**TOLLIP – Toll interacting protein in Equus caballus [A0A9L0RQH7]**

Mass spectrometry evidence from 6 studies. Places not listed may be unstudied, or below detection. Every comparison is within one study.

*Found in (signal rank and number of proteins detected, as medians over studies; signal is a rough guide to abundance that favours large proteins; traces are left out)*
endometrium | #1100 of 2000 (1 study)
myofibroblasts | #1500 of 3200 (1 study)
right ventricle | #2000 of 4600 (1 study)
right atrium | #1900 of 3900 (2 studies, 1800 to 2000)
left ventricle | #1900 of 3600 (2 studies, 1800 to 2000)
left atrium | #2000 of 3800 (2 studies, 1900 to 2100)
deep digital flexor tendon | #2200 of 3900 (1 study)
common digital extensor tendon | #2200 of 3800 (1 study)
superficial digital flexor tendon | #2500 of 4600 (1 study)
articular cartilage | #2100 of 3000 (1 study)